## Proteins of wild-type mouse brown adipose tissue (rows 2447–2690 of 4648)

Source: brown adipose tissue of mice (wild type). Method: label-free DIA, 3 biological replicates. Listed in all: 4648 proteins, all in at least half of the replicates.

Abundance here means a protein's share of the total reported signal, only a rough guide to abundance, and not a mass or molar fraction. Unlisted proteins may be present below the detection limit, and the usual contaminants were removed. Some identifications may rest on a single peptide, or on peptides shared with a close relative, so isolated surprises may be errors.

symbol,protein,share (ppm),seen_in
Cryab,Alpha-crystallin B chain,21,3/3
Eri3,ERI1 exoribonuclease 3,21,3/3
Pex14,Peroxisomal membrane protein PEX14,21,3/3
Rdh13,Retinol dehydrogenase 13,21,3/3
Nptn,Neuroplastin,21,3/3
Esam,Endothelial cell-selective adhesion molecule,21,3/3
Get4,Golgi to ER traffic protein 4 homolog,21,3/3
Ambp,Protein AMBP,21,3/3
Rad23a/Rad23b,UV excision repair protein RAD23 homolog A,21,3/3
Vps45,Vacuolar protein sorting-associated protein 45,21,3/3
Slc25a15,Mitochondrial ornithine transporter 1,21,3/3
Lrrc8c,Volume-regulated anion channel subunit LRRC8C,21,3/3
Uba2,SUMO-activating enzyme subunit 2,21,3/3
Ncstn,Nicastrin,21,3/3
Prkra,Interferon-inducible double-stranded RNA-dependent protein kinase activator A,21,3/3
Rheb,GTP-binding protein Rheb,21,3/3
Gbp6/Gbp3/Gbp7,Guanylate-binding protein 6,21,3/3
Gsk3b,Glycogen synthase kinase-3 beta,21,3/3
Usp19,Ubiquitin carboxyl-terminal hydrolase 19,21,3/3
Nae1,NEDD8-activating enzyme E1 regulatory subunit,21,3/3
Tns2,Tensin-2,20,3/3
Aprt,Adenine phosphoribosyltransferase,20,3/3
Sbds,Ribosome maturation protein SBDS,20,3/3
Dsp,Desmoplakin,20,3/3
P06330,Ig heavy chain V region AC38 205.12,20,3/3
Bst2,Bone marrow stromal antigen 2,20,3/3
Rab3a,Ras-related protein Rab-3A,20,3/3
Necap2,Adaptin ear-binding coat-associated protein 2,20,3/3
Arsa,Arylsulfatase A,20,3/3
Arfgef2,Brefeldin A-inhibited guanine nucleotide-exchange protein 2,20,3/3
Gdf5,Growth/differentiation factor 5,20,3/3
Fbxo7,F-box only protein 7,20,3/3
Unc119b,Protein unc-119 homolog B,20,3/3
Septin4,Septin-4,20,3/3
Naa50,N-alpha-acetyltransferase 50,20,3/3
Sae1,SUMO-activating enzyme subunit 1,20,3/3
Hmgcs2/Hmgcs1,"Hydroxymethylglutaryl-CoA synthase, mitochondrial",20,3/3
Mdp1,Magnesium-dependent phosphatase 1,20,3/3
Pkn1/Pkn2,Serine/threonine-protein kinase N1,20,3/3
Ppm1f,Protein phosphatase 1F,20,3/3
Niban1,Protein Niban 1,20,3/3
Cdo1,Cysteine dioxygenase type 1,20,3/3
Smarce1,SWI/SNF-related matrix-associated actin-dependent regulator of chromatin subfamily E member 1,20,3/3
Irf2bpl,Probable E3 ubiquitin-protein ligase IRF2BPL,20,3/3
Snap23,Synaptosomal-associated protein 23,20,3/3
Rabif,Guanine nucleotide exchange factor MSS4,20,3/3
Gvin1,Interferon-induced very large GTPase 1,20,3/3
Lrp1,Prolow-density lipoprotein receptor-related protein 1,20,3/3
Galnt2,Polypeptide N-acetylgalactosaminyltransferase 2,20,3/3
Fmnl3,Formin-like protein 3,20,3/3
Sap18,Histone deacetylase complex subunit SAP18,20,3/3
Lrrc57,Leucine-rich repeat-containing protein 57,20,3/3
Lactb,"Serine beta-lactamase-like protein LACTB, mitochondrial",20,3/3
Slc30a9,"Proton-coupled zinc antiporter SLC30A9, mitochondrial",20,3/3
Fuom,Fucose mutarotase,20,3/3
Kif21a,Kinesin-like protein KIF21A,20,3/3
Mrpl48,Large ribosomal subunit protein mL48,20,3/3
Slc25a12,"Electrogenic aspartate/glutamate antiporter SLC25A12, mitochondrial",20,3/3
Appl1,DCC-interacting protein 13-alpha,20,3/3
Fdps,Farnesyl pyrophosphate synthase,20,3/3
Rps6ka1/Rps6ka3,Ribosomal protein S6 kinase alpha-1,20,3/3
Ctnnbl1,Beta-catenin-like protein 1,20,3/3
Pds5b,Sister chromatid cohesion protein PDS5 homolog B,19,3/3
Sephs1,"Selenide, water dikinase 1",19,3/3
Actl6a,Actin-like protein 6A,19,3/3
Dynlrb1,Dynein light chain roadblock-type 1,19,3/3
Cul4b,Cullin-4B,19,3/3
Negr1,Neuronal growth regulator 1,19,3/3
Trappc12,Trafficking protein particle complex subunit 12,19,3/3
Sdsl,Serine dehydratase-like,19,3/3
Lamtor4,Ragulator complex protein LAMTOR4,19,3/3
Ppih,Peptidyl-prolyl cis-trans isomerase H,19,3/3
Tmem135,Transmembrane protein 135,19,3/3
Sec63,Translocation protein SEC63 homolog,19,3/3
Plaat3,Phospholipase A and acyltransferase 3,19,3/3
Smad2,Mothers against decapentaplegic homolog 2,19,3/3
Hnrnpll,Heterogeneous nuclear ribonucleoprotein L-like,19,3/3
Gtf2i,General transcription factor II-I,19,3/3
Mup18/Mup17/Mup6/…,Major urinary protein 18,19,3/3
Casp6,Caspase-6,19,3/3
Sigmar1,Sigma non-opioid intracellular receptor 1,19,3/3
S100a9,Protein S100-A9,19,3/3
Cyp2b10,Cytochrome P450 2B10,19,3/3
Myoz1,Myozenin-1,19,2/3
Hscb,Iron-sulfur cluster co-chaperone protein HscB,19,3/3
Pde2a,"cGMP-dependent 3',5'-cyclic phosphodiesterase",19,3/3
Endod1,Endonuclease domain-containing 1 protein,19,3/3
Ate1,Arginyl-tRNA--protein transferase 1,19,3/3
Coa5,Cytochrome c oxidase assembly factor 5,19,3/3
Pi4ka,Phosphatidylinositol 4-kinase alpha,19,3/3
Ppfibp1,Liprin-beta-1,19,3/3
Pdlim1,PDZ and LIM domain protein 1,19,3/3
Hbb-bh1,Hemoglobin subunit beta-H1,19,3/3
Epb42/F13a1,Protein 4.2,19,3/3
Sncg,Gamma-synuclein,19,3/3
Ears2,"Nondiscriminating glutamyl-tRNA synthetase EARS2, mitochondrial",19,3/3
Strn3,Striatin-3,19,3/3
Csnk1a1,Casein kinase I isoform alpha,19,3/3
Clint1,Clathrin interactor 1,19,3/3
Ssrp1,FACT complex subunit SSRP1,19,3/3
Smc1a,Structural maintenance of chromosomes protein 1A,19,3/3
Mogs,Mannosyl-oligosaccharide glucosidase,19,3/3
Ckmt2,"Creatine kinase S-type, mitochondrial",19,2/3
Pars2,"Probable proline--tRNA ligase, mitochondrial",19,3/3
Cdkn2aip,CDKN2A-interacting protein,19,3/3
Ccny,Cyclin-Y,19,3/3
Prg2,Bone marrow proteoglycan,19,3/3
Ddx46,Probable ATP-dependent RNA helicase DDX46,19,3/3
Bzw2,eIF5-mimic protein 1,19,3/3
Fmo5,Flavin-containing monooxygenase 5,19,3/3
Cad,Multifunctional protein CAD,19,3/3
Hook3,Protein Hook homolog 3,19,3/3
Ppp6c,Serine/threonine-protein phosphatase 6 catalytic subunit,19,3/3
Sult1a1,Sulfotransferase 1A1,19,3/3
Dnajc7,DnaJ homolog subfamily C member 7,19,3/3
Cnn2/Cnn3,Calponin-2,19,3/3
Map1b,Microtubule-associated protein 1B,19,3/3
Dbnl,Drebrin-like protein,19,3/3
Nefm,Neurofilament medium polypeptide,19,3/3
Cpped1,Serine/threonine-protein phosphatase CPPED1,19,3/3
Nfib/Nfia,Nuclear factor 1 B-type,18,3/3
As3mt,Arsenite methyltransferase,18,3/3
Sars2,"Serine--tRNA ligase, mitochondrial",18,3/3
Plvap/Hnrnpm,Plasmalemma vesicle-associated protein,18,3/3
Slc6a2,Sodium-dependent noradrenaline transporter,18,3/3
Rad21,Double-strand-break repair protein rad21 homolog,18,3/3
Lgals9,Galectin-9,18,3/3
Map4k4,Mitogen-activated protein kinase kinase kinase kinase 4,18,3/3
Gbp3,Guanylate-binding protein 3,18,3/3
Paip1,Polyadenylate-binding protein-interacting protein 1,18,3/3
Fam136a,Protein FAM136A,18,3/3
Rps6kb1,Ribosomal protein S6 kinase beta-1,18,3/3
Dnajc8,DnaJ homolog subfamily C member 8,18,3/3
Srsf6/Srsf4,Serine/arginine-rich splicing factor 6,18,3/3
Nars2,Asparaginyl-tRNA synthetase,18,3/3
Eps15l1,Epidermal growth factor receptor substrate 15-like 1,18,3/3
Pxn,Paxillin,18,3/3
Itih4,"Inter alpha-trypsin inhibitor, heavy chain 4",18,3/3
Abhd6,Monoacylglycerol lipase ABHD6,18,3/3
Grb2,Growth factor receptor-bound protein 2,18,3/3
Retreg3,Reticulophagy regulator 3,18,3/3
Foxred1,FAD-dependent oxidoreductase domain-containing protein 1,18,3/3
Cox11,"Cytochrome c oxidase assembly protein COX11, mitochondrial",18,3/3
Tmem30a,Cell cycle control protein 50A,18,3/3
Lipa,Lysosomal acid lipase/cholesteryl ester hydrolase,18,3/3
Cdc42bpb,Serine/threonine-protein kinase MRCK beta,18,3/3
Scamp1,Secretory carrier-associated membrane protein 1,18,3/3
Iigp1,Interferon-inducible GTPase 1,18,3/3
Chmp3,Charged multivesicular body protein 3,18,3/3
Yipf4,Protein YIPF4,18,3/3
Mterf2,"Transcription termination factor 2, mitochondrial",18,3/3
F3,Tissue factor,18,3/3
Saraf,Store-operated calcium entry-associated regulatory factor,18,3/3
Pcnp,PEST proteolytic signal-containing nuclear protein,18,3/3
Chmp1b1/Chmp1b2,Charged multivesicular body protein 1B1,18,3/3
Ifi35,Interferon-induced 35 kDa protein homolog,18,3/3
Aars2,"Alanine--tRNA ligase, mitochondrial",18,3/3
Adrb3,Beta-3 adrenergic receptor,18,3/3
Dhx30,ATP-dependent RNA helicase DHX30,18,3/3
Eif1,Eukaryotic translation initiation factor 1,18,3/3
Hmga2,High mobility group protein HMGI-C,18,3/3
Icam2,Intercellular adhesion molecule 2,18,3/3
Crot,Peroxisomal carnitine O-octanoyltransferase,18,3/3
Lias,"Lipoyl synthase, mitochondrial",18,3/3
Eppk1/Plec,Epiplakin,18,3/3
Cdk6,Cyclin-dependent kinase 6,18,3/3
Isoc2b,Isochorismatase domain-containing protein 2B,18,3/3
Sdhaf1,"Succinate dehydrogenase assembly factor 1, mitochondrial",18,3/3
Ano10,Anoctamin-10,18,3/3
Mpv17l2,Mpv17-like protein 2,18,3/3
Numa1,Nuclear mitotic apparatus protein 1,18,3/3
Ass1,Argininosuccinate synthase,18,3/3
Plp2,Proteolipid protein 2,18,3/3
Efr3a,Protein EFR3 homolog A,18,3/3
Ccdc127,Coiled-coil domain-containing protein 127,18,3/3
Cpsf6,Cleavage and polyadenylation specificity factor subunit 6,18,3/3
Tax1bp1,Tax1-binding protein 1 homolog,18,3/3
Son,Protein SON,18,3/3
Parp9,Protein mono-ADP-ribosyltransferase PARP9,18,3/3
Stxbp2,Syntaxin-binding protein 2,18,3/3
Snca,Alpha-synuclein,18,3/3
Aldh3b2,Aldehyde dehydrogenase family 3 member B2,18,3/3
Npc1,NPC intracellular cholesterol transporter 1,18,3/3
Tial1,Nucleolysin TIAR,18,3/3
Acbd5,Acyl-CoA-binding domain-containing protein 5,18,3/3
Trappc2l,Trafficking protein particle complex subunit 2-like protein,18,3/3
Fnta,Protein farnesyltransferase/geranylgeranyltransferase type-1 subunit alpha,18,3/3
Tap2,Antigen peptide transporter 2,17,3/3
C4bpa,C4b-binding protein,17,3/3
Itih5,Inter-alpha-trypsin inhibitor heavy chain H5,17,3/3
Map1s,Microtubule-associated protein 1S,17,3/3
Gm2a,Ganglioside GM2 activator,17,3/3
Metap1,Methionine aminopeptidase 1,17,3/3
Mylk2,"Myosin light chain kinase 2, skeletal/cardiac muscle",17,2/3
Prmt1,Protein arginine N-methyltransferase 1,17,3/3
Glrx2,"Glutaredoxin-2, mitochondrial",17,3/3
Ero1a,ERO1-like protein alpha,17,3/3
Atg2b,Autophagy-related protein 2 homolog B,17,3/3
Stx18,Syntaxin-18,17,3/3
Elovl6,Very long chain fatty acid elongase 6,17,3/3
Ckmt1/Ckmt2,"Creatine kinase U-type, mitochondrial",17,2/3
Ago2,Protein argonaute-2,17,3/3
Gmppa,Mannose-1-phosphate guanylyltransferase regulatory subunit alpha,17,3/3
Tom1l2,TOM1-like protein 2,17,3/3
Pitpnc1,Cytoplasmic phosphatidylinositol transfer protein 1,17,3/3
Zbtb8os,Protein archease,17,3/3
Timm10,Mitochondrial import inner membrane translocase subunit Tim10,17,3/3
Eif2b4,Translation initiation factor eIF2B subunit delta,17,3/3
Mfap4,Microfibril-associated glycoprotein 4,17,3/3
Wdr77,Methylosome protein WDR77,17,3/3
Drg1,Developmentally-regulated GTP-binding protein 1,17,3/3
Aldh16a1,Aldehyde dehydrogenase family 16 member A1,17,3/3
Isyna1,Inositol-3-phosphate synthase 1,17,3/3
Snf8,Vacuolar-sorting protein SNF8,17,3/3
Txnip,Thioredoxin-interacting protein,17,3/3
Tap1,Antigen peptide transporter 1,17,3/3
Ptk2,Focal adhesion kinase 1,17,3/3
Ap3s1,AP-3 complex subunit sigma-1,17,3/3
Pir,Pirin,17,3/3
Hmgn2,Non-histone chromosomal protein HMG-17,17,3/3
Pdcd5,Programmed cell death protein 5,17,3/3
Cul1,Cullin-1,17,3/3
Tbcd,Tubulin-specific chaperone D,17,3/3
Rabl6,Rab-like protein 6,17,3/3
Ppp2r2d,Serine/threonine-protein phosphatase 2A 55 kDa regulatory subunit B delta isoform,17,3/3
Tra2a,Transformer-2 protein homolog alpha,17,3/3
Dcxr,L-xylulose reductase,17,3/3
Dr1,Protein Dr1,17,3/3
Fxn,"Frataxin, mitochondrial",17,3/3
Pigk,GPI-anchor transamidase,17,3/3
Thoc2,THO complex subunit 2,17,3/3
Huwe1,E3 ubiquitin-protein ligase HUWE1,17,3/3
Gclc,Glutamate--cysteine ligase catalytic subunit,17,3/3
Wbp11,WW domain-binding protein 11,17,3/3
Tom1,Target of Myb1 membrane trafficking protein,17,3/3
Srsf10,Serine/arginine-rich splicing factor 10,17,3/3
Bles03,UPF0696 protein C11orf68 homolog,17,3/3
Cidea,Lipid transferase CIDEA,17,3/3
Sec62,Translocation protein SEC62,17,3/3
Rps6ka3,Ribosomal protein S6 kinase alpha-3,17,3/3
Mtarc1,Mitochondrial amidoxime-reducing component 1,17,3/3
Pdcd4,Programmed cell death protein 4,17,3/3
Ybx3,Y-box-binding protein 3,17,3/3
Hexb,Beta-hexosaminidase subunit beta,17,3/3